## 1,4-alpha-glucan branching enzyme (Amuc_1751), Akkermansia muciniphila [B2UML3]

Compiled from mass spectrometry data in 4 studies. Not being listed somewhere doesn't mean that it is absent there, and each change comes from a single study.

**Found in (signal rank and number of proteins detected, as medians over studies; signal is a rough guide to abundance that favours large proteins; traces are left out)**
cultured cells  rank 560 of 1100 (2 studies, 440 to 680)
feces (Mus musculus with Bacteroides caecimuris with Akkermansia muciniphila)  rank 1800 of 3900 (1 study)

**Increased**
added Akkermansia muciniphila vs Bacteroides caecimuris alone, in control mice — feces of gnotobiotic mice colonized with Bacteroides caecimuris — quantified only in wild type, +Akkermansia (n=6)
added Akkermansia muciniphila vs Bacteroides caecimuris alone, in Hsp60-deleted mice — feces of gnotobiotic mice colonized with Bacteroides caecimuris — quantified only in Hsp60 deletion, +Akkermansia (n=6)

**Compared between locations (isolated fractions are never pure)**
extracellular vesicles vs EV-free supernatant — secreted fractions of Akkermansia muciniphila culture medium — 79x lower (n=3)